C4B63_40g19 – NIPSNAP domain-containing protein in Trypanosoma cruzi

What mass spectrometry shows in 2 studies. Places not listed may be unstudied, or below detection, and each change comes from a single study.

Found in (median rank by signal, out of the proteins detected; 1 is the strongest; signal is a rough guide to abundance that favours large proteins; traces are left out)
* trypomastigotes | rank 1300 of 2300 (1 study)
* cultured cells (Trypanosoma cruzi with Rattus norvegicus) | rank 1900 of 3100 (1 study)
* cultured cells | rank 2100 of 3200 (1 study)

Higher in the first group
* metacyclic trypomastigotes vs epimastigotes, in Trypanosoma cruzi Sylvio X10 metacyclic trypomastigotes purified from culture vs Trypanosoma cruzi Sylvio X10 epimastigotes from axenic culture: 1.5x (n=4)